Nop16, Uncharacterized protein, Cavia porcellus [A0A286XPV2]

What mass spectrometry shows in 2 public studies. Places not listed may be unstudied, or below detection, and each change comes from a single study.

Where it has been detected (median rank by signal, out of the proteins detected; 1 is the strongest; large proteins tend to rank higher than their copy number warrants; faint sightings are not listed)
retina  #3100 of 6600 (1 study)
sclera  #3800 of 6100 (1 study)

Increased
aortic constriction plus isoproterenol heart failure vs sham control — left ventricle free wall of guinea pig hearts — 1.5x (n=4)